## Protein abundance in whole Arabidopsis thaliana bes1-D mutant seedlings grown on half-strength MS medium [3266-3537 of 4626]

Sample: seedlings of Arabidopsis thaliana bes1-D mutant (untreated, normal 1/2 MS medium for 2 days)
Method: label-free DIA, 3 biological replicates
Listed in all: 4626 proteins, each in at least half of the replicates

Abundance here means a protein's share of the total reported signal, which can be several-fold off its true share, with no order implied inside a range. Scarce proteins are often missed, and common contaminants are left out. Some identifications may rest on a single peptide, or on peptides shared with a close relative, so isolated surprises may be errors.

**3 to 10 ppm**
gene,protein name
4CL2,4-coumarate--CoA ligase 2
AAE1,Butanoate--CoA ligase AAE1
AAK6,Adenylate kinase isoenzyme 6 homolog
AAO,L-ascorbate oxidase
AAO2,Indole-3-acetaldehyde oxidase
ABCB27,ABC transporter B family member 27
ABCI11,"ABC transporter I family member 11, chloroplastic"
ACBP1,Acyl-CoA-binding domain-containing protein 1
ADS3,"Palmitoyl-monogalactosyldiacylglycerol delta-7 desaturase, chloroplastic"
AHA3,"ATPase 3, plasma membrane-type"
AHB2,Anaerobic nitrite reductase AHB2
AHL4,AT-hook motif nuclear-localized protein 4
AL6,PHD finger protein ALFIN-LIKE 6
ALB3,"Inner membrane protein ALBINO3, chloroplastic"
ALDH2B7,"Aldehyde dehydrogenase family 2 member B7, mitochondrial"
AMC1,Metacaspase-1
AMT2,Ammonium transporter 2
AN,C-terminal binding protein AN
ARL8A,ADP-ribosylation factor-like protein 8a
At1g01630,Putative polyphosphoinositide binding protein
AT1G04530.1,
At1g07700,"Thioredoxin-like 4, chloroplastic"
At1g15730,At1g15730/F7H2_7
At1g16860,Uncharacterized membrane protein At1g16860
At1g19880,Regulator of chromosome condensation (RCC1) family protein
At1g23205,(thale cress) hypothetical protein
At1g24610,(thale cress) hypothetical protein
At1g27190,Probable inactive receptor kinase At1g27190
At1g27752,Ubiquitin system component Cue protein
At1g29320,At1g29320
At1g30440,BTB/POZ domain-containing protein At1g30440
At1g30910,MOSC domain-containing protein
At1g33610,Uncharacterized protein
At1g47840,Hexokinase-like 1 protein
At1g56423,Uncharacterized protein
At1g60070,AP-1 complex subunit gamma-2
At1g60730,Probable aldo-keto reductase 5
At1g60770,Large ribosomal subunit protein mL101 (rPPR4)
At1g63290,Ribulose-phosphate 3-epimerase
At1g65020,At1g65020
AT1G67630.1,
At1g67680,Signal recognition particle subunit SRP72
At1g76050,"RNA pseudouridine synthase 2, chloroplastic"
At1g78040,Pollen Ole e 1 allergen and extensin family protein
At1g78460,(thale cress) hypothetical protein
AT2G04280.1,At2g04280
At2g19870,"rRNA methyltransferase 1, mitochondrial"
At2g27900,AT2G27900 protein
At2g29310,Tropinone reductase homolog At2g29310
At2g30660,Probable 3-hydroxyisobutyryl-CoA hydrolase 3
AT2G32180.1,
AT2G34510.1,
AT2G35660.1,
At2g35820,Uncharacterized protein At2g35820
At2g37990,Ribosome biogenesis regulatory protein homolog
At2g42710,Uncharacterized protein At2g42710
At2g43610,Endochitinase At2g43610
At2g44760,Dihydroorotate dehydrogenase (DUF3598)
AT2G45730.1,
At2g47010,Calcium/calcium/calmodulin-dependent Serine/Threonine-kinase
At3g01790,At1g01640
At3g03940,Putative casein kinase
At3g04480,Diphthine--ammonia ligase
AT3G06670.1,
At3g07570,Cytochrome b561 and DOMON domain-containing protein At3g07570
At3g07660,Flocculation protein (DUF1296)
At3g11560,Uncharacterized protein At3g11560
At3g11930,UspA domain-containing protein
At3g15180,ARM repeat superfamily protein
At3g15710,signal peptidase I
At3g18240,Small ribosomal subunit protein mS35 mitochondrial conserved domain-containing protein
At3g21300,Uncharacterized protein At3g21300
AT3G26780.1,
AT3G28290.1,
At3g44620,acid phosphatase
At3g47070,Uncharacterized protein At3g47070
AT3G48720.1,
At3g51000,soluble epoxide hydrolase
At3g52155,"Uncharacterized protein At3g52155, chloroplastic"
At3g52570,AT3g52570/F22O6_50
AT3G56430.1,
At3g58600,Adaptin ear-binding coat-associated protein 1 NECAP-1
At3g62010,Metal ion-binding protein
At4g01040,Chitinase domain-containing protein 1
AT4G02120.1,
At4g02860,Uncharacterized protein At4g02860
At4g12590,ER membrane protein complex subunit 3
At4g13550,Uncharacterized protein At4g13550
At4g22285,Ubiquitin C-terminal hydrolases superfamily protein
At4g26220,Probable caffeoyl-CoA O-methyltransferase At4g26220
At4g30620,"Nucleoid-associated protein At4g30620, chloroplastic"
At4g31810,Small ribosomal subunit protein mS47
At4g33110,S-adenosyl-L-methionine-dependent methyltransferases superfamily protein
At4g33480,At4g33480
At4g35360,Pantothenate kinase
At4g36960,RRM domain-containing protein
At4g38040,AT4G38040 protein
At4g39820,Uncharacterized protein At4g39820
AT5G08450.1,
At5g10460,At5g10460
AT5G11720.1,
At5g12950,Proline-tRNA ligase (DUF1680)
At5g15610,Uncharacterized protein At5g15610
At5g15640,Mitochondrial substrate carrier family protein
At5g15980,Small ribosomal subunit protein mS81 (rPPR8)
AT5G17270.1,
At5g19300,At5g19300
At5g20660,Zn-dependent exopeptidases superfamily protein
AT5G37360.1,
At5g38840,FHA domain-containing protein
At5g38990,Probable receptor-like protein kinase At5g38990
At5g50100,"Uncharacterized protein At5g50100, chloroplastic"
At5g56900,Zinc finger CCCH domain-containing protein 64
At5g57700,Sialidase domain-containing protein
At5g59610,Uncharacterized protein At5g59610
At5g62140,Uncharacterized protein At5g62140
At5g65925,Uncharacterized protein
AT5G66920.1,
At5g67220,tRNA-dihydrouridine(16/17) synthase [NAD(P)(+)]
ATTI3,Defensin-like protein 194
AVPL2,Pyrophosphate-energized membrane proton pump 3
BCE2,"Lipoamide acyltransferase component of branched-chain alpha-keto acid dehydrogenase complex, mitochondrial"
BGAL1,Beta-galactosidase 1
BIO2,"Biotin synthase, mitochondrial"
BSL3,Serine/threonine-protein phosphatase BSL3
CALS10,Callose synthase 10
CCME,"Cytochrome c-type biogenesis protein CcmE homolog, mitochondrial"
CEP2,KDEL-tailed cysteine endopeptidase CEP2
CID4,Polyadenylate-binding protein-interacting protein 4
CKL12,Casein kinase 1-like protein 12
CKS1,Cyclin-dependent kinases regulatory subunit 1
COG3,Conserved oligomeric Golgi complex subunit 3
COG6,Conserved oligomeric Golgi complex subunit 6
CRP1,"Pentatricopeptide repeat-containing protein At5g42310, chloroplastic"
CSN1,COP9 signalosome complex subunit 1
CYP21-4,Peptidyl-prolyl cis-trans isomerase CYP21-4
CYP72A11,Cytochrome P450 72A11
CYP72A15,Cytochrome P450 72A15
CYP98A3,Cytochrome P450 98A3
D6PKL1,Serine/threonine-protein kinase D6PKL1
DCAF1,DDB1- and CUL4-associated factor homolog 1
DIR6,Dirigent protein 6
DSK2B,Ubiquitin domain-containing protein DSK2b
ECA2,"Calcium-transporting ATPase 2, endoplasmic reticulum-type"
EDA30,Protein EMBRYO SAC DEVELOPMENT ARREST 30
EIF4E1,Eukaryotic translation initiation factor 4E-1
EPSIN1,Clathrin interactor EPSIN 1
EXPA6,Expansin-A6
FBA4,"Fructose-bisphosphate aldolase 4, cytosolic"
FKBP17-1,"Peptidyl-prolyl cis-trans isomerase FKBP17-1, chloroplastic"
FMOGS-OX1,Flavin-containing monooxygenase FMO GS-OX1
FMOGS-OX3,Flavin-containing monooxygenase FMO GS-OX3
FOLB2,Dihydroneopterin aldolase 2
FTRA1,"Ferredoxin-thioredoxin reductase subunit A1, chloroplastic"
G6PD6,"Glucose-6-phosphate 1-dehydrogenase 6, cytoplasmic"
GAMMA-ADR,AP-1 complex subunit gamma-1
GC5,Golgin candidate 5
GET3C,ATPase GET3C
GGT1,Glutathione hydrolase 1
GLCAK1,Glucuronokinase 1
GLTP1,Glycolipid transfer protein 1
GRV2,DnaJ homolog subfamily C GRV2
GSTF7,Glutathione S-transferase F7
GSTT1,Glutathione S-transferase T1
GT-2,Trihelix transcription factor GT-2
HIR2,Hypersensitive-induced response protein 2
HLB1,Protein HLB1
HMGS,Hydroxymethylglutaryl-CoA synthase
HSBP,Heat shock factor-binding protein
HSP21.7,21.7 kDa class VI heat shock protein
IPS3,Probable inositol 3-phosphate synthase isozyme 3
ISU1,Iron-sulfur cluster assembly protein 1
LACS8,Long chain acyl-CoA synthetase 8
LARP1A,La-related protein 1A
LCV2,Protein LIKE COV 2
LKR/SDH,Alpha-aminoadipic semialdehyde synthase
LSG1-2,GTPase LSG1-2
LTD,Protein LHCP TRANSLOCATION DEFECT
LTP8,Non-specific lipid-transfer protein 8
LYK3,LysM domain receptor-like kinase 3
MAM3,"Methylthioalkylmalate synthase 3, chloroplastic"
MDAR3,Monodehydroascorbate reductase 3
MED11,Mediator of RNA polymerase II transcription subunit 11
MED18,Mediator of RNA polymerase II transcription subunit 18
MED25,Mediator of RNA polymerase II transcription subunit 25
MINE1,"Cell division topological specificity factor homolog, chloroplastic"
MNS1,"Mannosyl-oligosaccharide 1,2-alpha-mannosidase MNS1"
MSI2,WD-40 repeat-containing protein MSI2
MSSP1,Monosaccharide-sensing protein 1
MTERF4,"Transcription termination factor MTERF4, chloroplastic"
MVD2,"Diphosphomevalonate decarboxylase MVD2, peroxisomal"
NAA10,N-terminal acetyltransferase A complex catalytic subunit NAA10
NAA25,N-terminal acetyltransferase B complex auxiliary subunit NAA25
NDB2,"External alternative NAD(P)H-ubiquinone oxidoreductase B2, mitochondrial"
NEDD1,Protein NEDD1
NRPB2,DNA-directed RNA polymerase II subunit 2
NUP96,Nuclear pore complex protein NUP96
OCT5,Organic cation/carnitine transporter 5
OEP21B,"Outer envelope pore protein 21B, chloroplastic"
OVA2,"Isoleucine--tRNA ligase, chloroplastic/mitochondrial"
P4H2,Prolyl 4-hydroxylase 2
PAO5,Probable polyamine oxidase 5
PATL6,Patellin-6
PBE2,Proteasome subunit beta type-5-B
PCMP-H66,"Pentatricopeptide repeat-containing protein At2g15690, mitochondrial"
PER15,Peroxidase 15
PER16,Peroxidase 16
PEX14,Peroxisomal membrane protein PEX14
PIRL4,Plant intracellular Ras-group-related LRR protein 4
PLDDELTA,Phospholipase D delta
PLDGAMMA1,Phospholipase D gamma 1
PLR3,Probable pinoresinol-lariciresinol reductase 3
PMK,"Phosphomevalonate kinase, peroxisomal"
PP2A5,Serine/threonine-protein phosphatase PP2A-5 catalytic subunit
PPA2,Soluble inorganic pyrophosphatase 2
PPA5,Soluble inorganic pyrophosphatase 5
PPCS1,Phosphopantothenate--cysteine ligase 1
PRP40A,Pre-mRNA-processing protein 40A
PSBT,"Photosystem II 5 kDa protein, chloroplastic"
PTI12,PTI1-like tyrosine-protein kinase 2
PUB4,U-box domain-containing protein 4
PUMP5,Mitochondrial uncoupling protein 5
QS,"Quinolinate synthase, chloroplastic"
RAD23C,Ubiquitin receptor RAD23c
RANGAP2,RAN GTPase-activating protein 2
RDL5,Probable cysteine protease RDL5
RH30,DEAD-box ATP-dependent RNA helicase 30
RH5,DEAD-box ATP-dependent RNA helicase 5
RH8,DEAD-box ATP-dependent RNA helicase 8
RH9,"DEAD-box ATP-dependent RNA helicase 9, mitochondrial"
RPN13,26S proteasome regulatory subunit RPN13
RPS20,Small ribosomal subunit protein bS20c
SBT3.13,Subtilisin-like protease SBT3.13
SCD1,DENN domain and WD repeat-containing protein SCD1
SCPL9,Serine carboxypeptidase-like 9
SDRA,Short-chain dehydrogenase/reductase SDRA
SEC13A,Protein transport protein SEC13 homolog A
SERK2,Somatic embryogenesis receptor kinase 2
SIK1,Serine/threonine-protein kinase 1
SNX2B,Sorting nexin 2B
SRPP,Protein SEED AND ROOT HAIR PROTECTIVE PROTEIN
STT3A,Dolichyl-diphosphooligosaccharide--protein glycosyltransferase subunit STT3A
STT3B,Dolichyl-diphosphooligosaccharide--protein glycosyltransferase subunit STT3B
SWO1,Protein SWOLLEN 1
TH2,"Bifunctional TH2 protein, mitochondrial"
THE1,Receptor-like protein kinase THESEUS 1
THY-1,Bifunctional dihydrofolate reductase-thymidylate synthase 1
THY-2,Bifunctional dihydrofolate reductase-thymidylate synthase 2
TIF4A-3,Eukaryotic initiation factor 4A-3
TIM17-2,Mitochondrial import inner membrane translocase subunit TIM17-2
TIM9,Mitochondrial import inner membrane translocase subunit TIM9
TNO1,Trans-Golgi network-localized SYP41-interacting protein 1
TOC132,"Translocase of chloroplast 132, chloroplastic"
TPC1,Two pore calcium channel protein 1
TPR4,Topless-related protein 4
TPS9,"Probable alpha,alpha-trehalose-phosphate synthase [UDP-forming] 9"
TS2,"Threonine synthase 2, chloroplastic"
TYRAAT2,"Arogenate dehydrogenase 2, chloroplastic"
UBP24,Ubiquitin carboxyl-terminal hydrolase 24
UMK2,Probable UMP-CMP kinase 2
VHA-d2,V-type proton ATPase subunit d2
VIK,Serine/threonine-protein kinase VIK
VPS11,Vacuolar protein-sorting-associated protein 11 homolog
VPS51,Vacuolar protein sorting-associated protein 51 homolog
VPS52,Vacuolar protein sorting-associated protein 52 A
VPS54,"Vacuolar protein sorting-associated protein 54, chloroplastic"
VSP1,Vegetative storage protein 1
WAV2,Alpha/beta hydrolase domain-containing protein WAV2
WDR55,WD repeat-containing protein 55
XRCC4,DNA repair protein XRCC4
XTH9,Xyloglucan endotransglucosylase/hydrolase protein 9
ZEU1,Thymidylate kinase